Auxilin-like protein 1 (AUL1), Arabidopsis thaliana

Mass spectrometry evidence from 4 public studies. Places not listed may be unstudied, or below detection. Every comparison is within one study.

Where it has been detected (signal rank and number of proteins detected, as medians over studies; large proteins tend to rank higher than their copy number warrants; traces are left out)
seedling	rank 3700 of 5800 (1 study)
whole plant	rank 5500 of 10000 (1 study)

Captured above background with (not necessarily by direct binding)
anti-GFP pull-downs from nuclear extracts of induced inflorescences of Arabidopsis thaliana pSPL:SPL-GFP pAP1:AP1-GR ap1 cal plants at 9 days after induction vs nuclear extracts of induced inflorescences of Arabidopsis thaliana pSPL:SPL-GFP pAP1:AP1-GR ap1 cal plants at 9 days after induction | SPL-GFP anti-GFP pull-down vs input | 44× (n=4)
streptavidin pull-downs of biotinylated proteins from Arabidopsis thaliana seedlings expressing TurboID | ERC1-TurboID pull-down vs TurboID alone | 23× (n=3)